Adamts20 A disintegrin and metalloproteinase with thrombospondin motifs 20 in Mus musculus

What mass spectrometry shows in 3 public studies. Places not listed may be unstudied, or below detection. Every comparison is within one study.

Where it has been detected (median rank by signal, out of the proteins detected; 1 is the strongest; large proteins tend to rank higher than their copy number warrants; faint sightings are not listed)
• urine	#330 of 580 (1 study)

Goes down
• 14-week-old vs 4-week-old females, in sciatic nerve of C57BL/6J mice: quantified only in female 4 wk (n=3)

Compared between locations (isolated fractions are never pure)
• GFP-positive interneurons vs GFP-negative cells, both sham, in Mus musculus: 8.7× higher (n=6)